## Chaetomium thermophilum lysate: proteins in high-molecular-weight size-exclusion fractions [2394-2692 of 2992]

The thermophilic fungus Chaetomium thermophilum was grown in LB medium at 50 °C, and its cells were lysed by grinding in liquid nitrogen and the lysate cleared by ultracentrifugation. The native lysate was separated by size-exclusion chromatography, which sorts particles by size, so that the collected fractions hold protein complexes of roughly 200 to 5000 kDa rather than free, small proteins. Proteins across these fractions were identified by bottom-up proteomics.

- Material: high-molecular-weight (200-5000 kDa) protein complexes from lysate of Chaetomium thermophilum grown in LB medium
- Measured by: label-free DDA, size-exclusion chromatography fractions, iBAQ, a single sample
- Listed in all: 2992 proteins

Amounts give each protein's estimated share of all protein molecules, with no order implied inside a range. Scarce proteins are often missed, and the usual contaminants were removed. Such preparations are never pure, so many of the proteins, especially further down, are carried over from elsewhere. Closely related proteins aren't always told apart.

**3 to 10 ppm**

| Gene | Protein |
| --- | --- |
| CTHT_0002710 | Uncharacterized protein |
| CTHT_0002730 | Sugar phosphate transporter domain-containing protein |
| CTHT_0003290 | Anaphase-promoting complex subunit 2 |
| CTHT_0004530 | Putative transporter protein |
| CTHT_0004660 | WD40 repeat-containing protein |
| CTHT_0005960 | NADH-ubiquinone oxidoreductase 78 kDa subunit, mitochondrial |
| CTHT_0006270 | Sugar phosphate transporter domain-containing protein |
| CTHT_0006650 | CBF1-interacting co-repressor CIR N-terminal domain-containing protein |
| CTHT_0006880 | Orotidine 5'-phosphate decarboxylase |
| CTHT_0007180 | Peroxin 22-like protein |
| CTHT_0007470 | Ribonuclease |
| CTHT_0008380 | CAP-Gly domain-containing protein |
| CTHT_0011910 | Autophagy-related protein 3 |
| CTHT_0013100 | Exosome complex protein |
| CTHT_0013260 | Uncharacterized protein |
| CTHT_0013710 | A-kinase anchor protein 7-like phosphoesterase domain-containing protein |
| CTHT_0015100 | mitogen-activated protein kinase kinase |
| CTHT_0015400 | leucine--tRNA ligase |
| CTHT_0015680 | SANT domain-containing protein |
| CTHT_0016010 | Required for respiratory growth protein 9, mitochondrial |
| CTHT_0016300 | Uncharacterized protein |
| CTHT_0016500 | Transcription initiation factor TFIID subunit 12 domain-containing protein |
| CTHT_0017490 | FHA domain-containing protein |
| CTHT_0019770 | Small ribosomal subunit protein mS37 |
| CTHT_0022480 | Probable Xaa-Pro aminopeptidase P |
| CTHT_0022490 | Importin N-terminal domain-containing protein |
| CTHT_0023310 | Uncharacterized protein |
| CTHT_0024370 | Pre-mRNA-splicing factor 18 |
| CTHT_0024500 | Uncharacterized protein |
| CTHT_0025870 | Uncharacterized protein |
| CTHT_0026870 | Uncharacterized protein |
| CTHT_0027210 | General alpha-glucoside permease |
| CTHT_0027450 | DUF1996 domain-containing protein |
| CTHT_0028680 | Urease accessory protein |
| CTHT_0029120 | 3-hydroxybutyryl-CoA dehydrogenase-like protein |
| CTHT_0029630 | DNA damage-inducible protein 1 |
| CTHT_0031260 | Stress response protein NST1 |
| CTHT_0031310 | RING-type domain-containing protein |
| CTHT_0031420 | Survival factor 1 |
| CTHT_0032770 | Uncharacterized protein |
| CTHT_0032940 | Zn(2)-C6 fungal-type domain-containing protein |
| CTHT_0032970 | Amino-acid acetyltransferase, mitochondrial |
| CTHT_0033150 | Zn(2)-C6 fungal-type domain-containing protein |
| CTHT_0033760 | L-2-hydroxyglutarate dehydrogenase, mitochondrial |
| CTHT_0034000 | Polyphosphoinositide phosphatase-like protein |
| CTHT_0035960 | ATP-dependent rRNA helicase rrp3-like protein |
| CTHT_0036690 | Metalloendopeptidase-like protein |
| CTHT_0036820 | Uncharacterized protein |
| CTHT_0036910 | Rho GDP-dissociation inhibitor-like protein |
| CTHT_0037330 | Putative dihydroorotate protein |
| CTHT_0038970 | Spindle pole body component |
| CTHT_0040110 | Uncharacterized protein |
| CTHT_0040350 | Transcription factor TFIIIC triple barrel domain-containing protein |
| CTHT_0041860 | Serine/threonine-protein kinase SSN3 |
| CTHT_0041950 | Peptidyl-prolyl cis-trans isomerase |
| CTHT_0042420 | Uncharacterized protein |
| CTHT_0043600 | EngB-type G domain-containing protein |
| CTHT_0044020 | Glutamate pyruvate transaminase |
| CTHT_0044260 | CHY-type domain-containing protein |
| CTHT_0044410 | JmjC domain-containing protein |
| CTHT_0045280 | Ring finger-like protein |
| CTHT_0046300 | GPI anchored serine-threonine rich protein |
| CTHT_0046320 | Complex ATPase-like protein |
| CTHT_0046930 | MIT domain-containing protein |
| CTHT_0048010 | WD repeat-containing protein JIP5 |
| CTHT_0048220 | Protein SQS1 |
| CTHT_0049090 | Glycosyl transferase CAP10 domain-containing protein |
| CTHT_0050480 | GTP cyclohydrolase 1 |
| CTHT_0053050 | Zinc finger domain-containing protein |
| CTHT_0053150 | non-specific serine/threonine protein kinase |
| CTHT_0054920 | Zn(2)-C6 fungal-type domain-containing protein |
| CTHT_0055730 | Uncharacterized protein |
| CTHT_0057050 | Putative DNA binding protein |
| CTHT_0060490 | Putative vesicle transport V-snare protein |
| CTHT_0060800 | Putative clathrin binding protein |
| CTHT_0060980 | t-SNARE coiled-coil homology domain-containing protein |
| CTHT_0061490 | L-serine ammonia-lyase |
| CTHT_0061940 | Putative 1,3-beta-glucan protein |
| CTHT_0062060 | Putative translation release factor |
| CTHT_0063660 | RNA helicase |
| CTHT_0064590 | Putative pyridoxal phosphate binding protein |
| CTHT_0064710 | 3-ketoacyl-CoA thiolase-like protein |
| CTHT_0065010 | Sec39 domain-containing protein |
| CTHT_0065460 | Ste24 endopeptidase |
| CTHT_0065760 | tRNA a64-2'-o-ribosylphosphate transferase-like protein |
| CTHT_0066270 | Alpha-taxilin-like protein |
| CTHT_0066460 | Uncharacterized protein |
| CTHT_0066910 | Uncharacterized protein |
| CTHT_0067160 | Uncharacterized protein |
| CTHT_0068810 | Ubiquitin-conjugating enzyme E2 2 |
| CTHT_0069540 | Uncharacterized protein |
| CTHT_0069590 | Homoaconitase, mitochondrial |
| CTHT_0069770 | CID domain-containing protein |
| CTHT_0071110 | PH domain-containing protein |
| CTHT_0071690 | Uncharacterized protein |
| CTHT_0071850 | G domain-containing protein |
| CTHT_0072420 | Uncharacterized protein |
| CTHT_0073880 | GTP-binding protein |
| CTHT_0073980 | NADP-dependent oxidoreductase domain-containing protein |

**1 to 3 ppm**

| Gene | Name |
| --- | --- |
| CTHT_0000920 | Protein BTN |
| CTHT_0001030 | Thioredoxin domain-containing protein |
| CTHT_0001120 | Uncharacterized protein |
| CTHT_0001550 | Putative ubiquitin fusion degradation protein |
| CTHT_0001880 | Uncharacterized protein |
| CTHT_0002220 | peptidyl-tRNA hydrolase |
| CTHT_0002680 | histidine kinase |
| CTHT_0003180 | Putative sequence-specific DNA binding protein |
| CTHT_0003270 | TRAM, LAG1 and CLN8 domain-containing protein |
| CTHT_0003890 | Inositolphosphotransferase Aur1/Ipt1 domain-containing protein |
| CTHT_0004970 | HbrB-like protein |
| CTHT_0005140 | RNA polymerase II holoenzyme cyclin-like subunit |
| CTHT_0006120 | Myb-like domain-containing protein |
| CTHT_0006160 | Uncharacterized protein |
| CTHT_0006220 | Uncharacterized protein |
| CTHT_0006670 | Uncharacterized protein |
| CTHT_0006930 | PPM-type phosphatase domain-containing protein |
| CTHT_0007190 | Spt20-like SEP domain-containing protein |
| CTHT_0008260 | Putative calcium-dependent phospholipid binding protein |
| CTHT_0008290 | Putative vea protein |
| CTHT_0009380 | Pentatricopeptide repeat protein |
| CTHT_0009410 | Carbamoyl phosphate synthase arginine-specific large chain, mitochondrial |
| CTHT_0009670 | Uncharacterized protein |
| CTHT_0010200 | ML-like domain-containing protein |
| CTHT_0010290 | Autophagy-related protein 11 |
| CTHT_0010310 | Phosphoglucomutase |
| CTHT_0010420 | pyruvate, water dikinase |
| CTHT_0011090 | Chromosome segregation in meiosis protein |
| CTHT_0011420 | DUF6590 domain-containing protein |
| CTHT_0011500 | t-SNARE coiled-coil homology domain-containing protein |
| CTHT_0011520 | Uncharacterized protein |
| CTHT_0011650 | UAS domain-containing protein |
| CTHT_0012600 | Uncharacterized protein |
| CTHT_0013210 | Metallo-beta-lactamase domain-containing protein |
| CTHT_0013240 | Phosphatidylinositol 3-kinase VPS34 |
| CTHT_0013490 | Uncharacterized protein |
| CTHT_0013560 | Uncharacterized protein |
| CTHT_0014220 | PHD-type domain-containing protein |
| CTHT_0014580 | Protein YIF1 |
| CTHT_0014860 | Alpha-1,6-mannosyltransferase-like protein |
| CTHT_0015260 | Potassium channel tetramerisation-type BTB domain-containing protein |
| CTHT_0015580 | Dedicator of cytokinesis protein 1 |
| CTHT_0016450 | Uncharacterized protein |
| CTHT_0016510 | Uncharacterized protein |
| CTHT_0016940 | Putative NGG1 interacting factor |
| CTHT_0017060 | cAMP-independent regulatory protein |
| CTHT_0017380 | Vacuolar protein sorting-associated protein 74 |
| CTHT_0017500 | RBR-type E3 ubiquitin transferase |
| CTHT_0017720 | DNA mismatch repair protein |
| CTHT_0018040 | SWR1-complex protein 3 domain-containing protein |
| CTHT_0018520 | vesicle-fusing ATPase |
| CTHT_0019260 | Putative transporter protein |
| CTHT_0021370 | Xaa-Pro aminopeptidase |
| CTHT_0021450 | Phosphatase-like protein |
| CTHT_0021470 | Autophagy-related protein 17 |
| CTHT_0022160 | Putative phosphoinositide binding protein |
| CTHT_0022180 | Uncharacterized protein |
| CTHT_0022460 | Uncharacterized protein |
| CTHT_0022810 | 3-dehydrosphinganine reductase |
| CTHT_0023170 | Uncharacterized protein |
| CTHT_0023250 | 5-methyltetrahydropteroyltriglutamate--homocysteine S-methyltransferase |
| CTHT_0023580 | tRNA uridine 5-carboxymethylaminomethyl modification enzyme C-terminal subdomain domain-containing protein |
| CTHT_0023940 | intramembrane prenyl-peptidase Rce1 |
| CTHT_0024630 | Nucleolar complex-associated protein 3 |
| CTHT_0024690 | Phospholipid-transporting ATPase |
| CTHT_0024800 | Uncharacterized protein |
| CTHT_0025370 | Sin3 binding protein |
| CTHT_0026020 | SCA7 domain-containing protein |
| CTHT_0026520 | Putative specific RNA polymerase II transcription factor |
| CTHT_0027300 | Putative fork head protein |
| CTHT_0027580 | Uracil catabolism protein |
| CTHT_0027920 | Peptidyl-prolyl cis-trans isomerase |
| CTHT_0028540 | AMP-dependent synthetase/ligase domain-containing protein |
| CTHT_0028570 | Cdc23 domain-containing protein |
| CTHT_0029610 | Zn(2)-C6 fungal-type domain-containing protein |
| CTHT_0030050 | Uncharacterized protein |
| CTHT_0030070 | chitin synthase |
| CTHT_0030220 | Transglutaminase-like domain-containing protein |
| CTHT_0030870 | Putative glycolipid transporter protein |
| CTHT_0030930 | glutamine--tRNA ligase |
| CTHT_0031270 | Putative GTP binding protein |
| CTHT_0031500 | DAGKc domain-containing protein |
| CTHT_0031710 | FAM50A/XAP5 C-terminal domain-containing protein |
| CTHT_0032310 | Sister chromatid cohesion protein |
| CTHT_0032620 | Nuclear control of ATPase protein |
| CTHT_0032730 | Uncharacterized protein |
| CTHT_0032910 | Ferrochelatase |
| CTHT_0033190 | Uncharacterized protein |
| CTHT_0033370 | Lon protease homolog 2, peroxisomal |
| CTHT_0033380 | Putative DNA mismatch repair protein |
| CTHT_0033480 | RNA helicase |
| CTHT_0033560 | DUF300-domain-containing protein |
| CTHT_0033810 | Phosphatidylethanolamine N-methyltransferase |
| CTHT_0033960 | Mannan polymerase II complex ANP1 subunit-like protein |
| CTHT_0034060 | Cutinase transcription factor 1 alpha-like protein |
| CTHT_0034200 | DNA mismatch repair protein pms1-like protein |
| CTHT_0034870 | Ubiquitin-like domain-containing protein |
| CTHT_0035440 | Uncharacterized protein |
| CTHT_0035880 | Histone transcription regulator 3 homolog |
| CTHT_0035950 | Cell cycle control protein |
| CTHT_0036030 | RNA polymerase II holoenzyme cyclin-like subunit |
| CTHT_0038490 | Translocation protein SEC62 |
| CTHT_0038590 | Rab-GAP TBC domain-containing protein |
| CTHT_0038780 | Carbon catabolite repressor |
| CTHT_0039000 | Putative LAS seventeen-binding protein |
| CTHT_0040160 | Zn(2)-C6 fungal-type domain-containing protein |
| CTHT_0040340 | Glutamate carboxypeptidase-like protein |
| CTHT_0040620 | 3-methyl-2-oxobutanoate hydroxymethyltransferase |
| CTHT_0040790 | 3-keto-steroid reductase |
| CTHT_0040840 | Putative specific RNA polymerase II transcription factor |
| CTHT_0040930 | ATP-dependent RNA helicase-like protein |
| CTHT_0041140 | G-patch domain-containing protein |
| CTHT_0041460 | C2H2-type domain-containing protein |
| CTHT_0042190 | J domain-containing protein |
| CTHT_0042350 | Uncharacterized protein |
| CTHT_0042360 | Serine/threonine-protein phosphatase 2A activator |
| CTHT_0044070 | Mediator of RNA polymerase II transcription subunit 13 |
| CTHT_0044090 | Ataxin-10 homolog |
| CTHT_0044180 | Putative LAS seventeen-binding protein |
| CTHT_0044790 | Zn(2)-C6 fungal-type domain-containing protein |
| CTHT_0045600 | Uncharacterized protein |
| CTHT_0046180 | Isocitrate dehydrogenase [NADP] |
| CTHT_0046540 | Putative mitochondrial outer membrane beta-barrel protein |
| CTHT_0047450 | GPI inositol-deacylase |
| CTHT_0047460 | argininosuccinate lyase |
| CTHT_0047700 | Very long-chain fatty acid transport protein |
| CTHT_0047950 | Quinate repressor protein |
| CTHT_0048500 | THUMP domain-containing protein |
| CTHT_0048900 | Inheritance of peroxisomes protein 1 |
| CTHT_0048910 | CBS domain-containing protein |
| CTHT_0049220 | non-specific serine/threonine protein kinase |
| CTHT_0049750 | endo-1,4-beta-xylanase |
| CTHT_0050310 | histone acetyltransferase |
| CTHT_0050450 | BTB domain-containing protein |
| CTHT_0050780 | C2H2-type domain-containing protein |
| CTHT_0051600 | Putative nuclear migration protein |
| CTHT_0051680 | Ketol-acid reductoisomerase, mitochondrial |
| CTHT_0051720 | rRNA methyltransferase 1, mitochondrial |
| CTHT_0053200 | RNA helicase |
| CTHT_0053300 | Putative UPF0507 protein |
| CTHT_0053680 | Velvet domain-containing protein |
| CTHT_0053790 | HMG box domain-containing protein |
| CTHT_0054570 | DUF8004 domain-containing protein |
| CTHT_0054620 | Endoplasmic reticulum-Golgi intermediate compartment protein |
| CTHT_0054630 | Uncharacterized protein |
| CTHT_0055330 | RRM domain-containing protein |
| CTHT_0055530 | L-lactate dehydrogenase |
| CTHT_0055630 | PLC-like phosphodiesterase |
| CTHT_0056120 | ELMO domain-containing protein |
| CTHT_0056490 | IQ calmodulin-binding motif protein |
| CTHT_0056740 | Zinc finger C2H2 LYAR-type domain-containing protein |
| CTHT_0056840 | Restriction of telomere capping protein 4 |
| CTHT_0056870 | Uncharacterized protein |
| CTHT_0056880 | FCP1 homology domain-containing protein |
| CTHT_0057230 | Peroxisomal ATPase PEX1 |
| CTHT_0057400 | BAH domain-containing protein |
| CTHT_0057960 | PX domain-containing protein |
| CTHT_0058350 | ATP synthase-like protein |
| CTHT_0058750 | Zn(2)-C6 fungal-type domain-containing protein |
| CTHT_0058810 | Putative calcium ion binding protein |
| CTHT_0058830 | Nascent polypeptide-associated complex subunit alpha-like UBA domain-containing protein |
| CTHT_0058880 | Mannose-P-dolichol utilization defect 1 protein homolog |
| CTHT_0058980 | DUF155 domain-containing protein |
| CTHT_0059700 | Putative chitin synthase regulatory factor |
| CTHT_0060550 | Putative high mobility group protein |
| CTHT_0060600 | COX assembly mitochondrial protein |
| CTHT_0060640 | alpha-1,2-Mannosidase |
| CTHT_0061410 | Putative cytoplasm protein |
| CTHT_0061510 | Probable methionine--tRNA ligase, mitochondrial |
| CTHT_0061720 | Putative finger protein |
| CTHT_0061880 | Uncharacterized protein |
| CTHT_0062580 | Guanine nucleotide-binding protein alpha-like protein |
| CTHT_0062710 | Homoserine kinase |
| CTHT_0062850 | Zinc-binding domain-containing protein |
| CTHT_0063030 | Uncharacterized protein |
| CTHT_0063410 | Exonuclease domain-containing protein |
| CTHT_0063760 | Putative voltage-gated protein |
| CTHT_0065180 | Chromatin assembly factor 1 subunit A dimerization domain-containing protein |
| CTHT_0065380 | NDT80 domain-containing protein |
| CTHT_0065620 | Mannosyltransferase-like protein |
| CTHT_0065860 | Translocon-associated protein subunit alpha |
| CTHT_0066130 | Urease accessory protein |
| CTHT_0066780 | Transketolase |
| CTHT_0067700 | ABC1 atypical kinase-like domain-containing protein |
| CTHT_0068050 | Putative FAD-binding protein |
| CTHT_0068210 | Calcineurin-like phosphoesterase domain-containing protein |
| CTHT_0068730 | AB hydrolase-1 domain-containing protein |
| CTHT_0069130 | Mitochondrial inner membrane protein oxa1-like protein |
| CTHT_0069560 | Putative ATP-binding cassette (ABC) transporter protein |
| CTHT_0069580 | tRNA dimethylallyltransferase |
| CTHT_0069600 | Zn(2)-C6 fungal-type domain-containing protein |
| CTHT_0069730 | RNA polymerase I-like protein |
| CTHT_0070180 | Putative bifunctional purine biosynthetic protein |
| CTHT_0070520 | Putative NAD binding protein |
| CTHT_0073210 | Phospholipase C-like protein |
| CTHT_0073570 | Lysyl-tRNA synthetase |
| CTHT_0073800 | Putative recessive suppressor of secretory protein |
| CTHT_0074270 | Splicing factor Cactin |
| IPI1 | Pre-rRNA-processing protein IPI1 |
| PIF1 | ATP-dependent DNA helicase PIF1 |